## Drosophila melanogaster Fundc1 (RE45833p) [Q9VL16]

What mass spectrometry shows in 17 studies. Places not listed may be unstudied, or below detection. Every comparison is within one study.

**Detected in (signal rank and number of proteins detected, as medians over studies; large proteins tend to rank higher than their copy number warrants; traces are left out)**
prepupa: rank 530 of 6900 (1 study)
whole body: rank 510 of 4300 (2 studies, 410 to 610)
head: rank 780 of 5300 (3 studies, 250 to 1100)
larva: rank 880 of 5100 (2 studies, 860 to 910)
flight muscle: rank 670 of 2200 (1 study)
female reproductive tract: rank 820 of 1700 (1 study)
S2R+ cells: rank 1700 of 4200 (1 study)
testis: rank 1900 of 5700 (1 study)

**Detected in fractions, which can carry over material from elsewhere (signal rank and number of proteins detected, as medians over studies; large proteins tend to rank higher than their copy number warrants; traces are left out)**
L2-4 cells, soluble nuclear extract: rank 240 of 3800 (1 study)
S2 cells, lipid droplets: rank 340 of 4100 (1 study)
L2-4 cells, final pellet: rank 360 of 3300 (1 study)
L2-4 cells, membranes: rank 390 of 3900 (1 study)
L2-4 cells, chromatin: rank 400 of 3400 (1 study)
brain, mitochondria: rank 510 of 2000 (1 study)

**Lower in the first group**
dissected guts of adult female Drosophila melanogaster; P. entomophila infection (16 h) vs uninfected: 1.8× (n=5)

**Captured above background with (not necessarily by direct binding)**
NeutrAvidin pull-downs of biotinylated proteins from fat body of Drosophila melanogaster larvae 6 h after wing imaginal disc ablation; Golgi Mgat2-TurboID vs cytosolic V5-TurboID labeling: 2.1× (n=3)
NeutrAvidin pull-downs of biotinylated proteins from fat body of Drosophila melanogaster larvae 6 h after wing imaginal disc ablation; ER BirA*G3-ER vs cytosolic V5-TurboID labeling: 2.9× (n=3)
NeutrAvidin pull-downs of biotinylated proteins from fat body of Drosophila melanogaster larvae 0 h after wing imaginal disc ablation; Golgi Mgat2-TurboID vs cytosolic V5-TurboID labeling: 2.1× (n=3)
NeutrAvidin pull-downs of biotinylated proteins from fat body of Drosophila melanogaster larvae 0 h after wing imaginal disc ablation; ER BirA*G3-ER vs cytosolic V5-TurboID labeling: 4.2× (n=3)
anti-FLAG pull-downs from Drosophila melanogaster OSCs expressing Shu-FLAG vs anti-FLAG pull-downs from Drosophila melanogaster OSCs expressing luciferase-FLAG; Shu-FLAG pull-down vs luciferase-FLAG pull-down: quantified only in Shu-FLAG (n=3)

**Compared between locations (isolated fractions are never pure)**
Drosophila melanogaster; jump muscle vs flight muscle: 2.3× lower (n=2)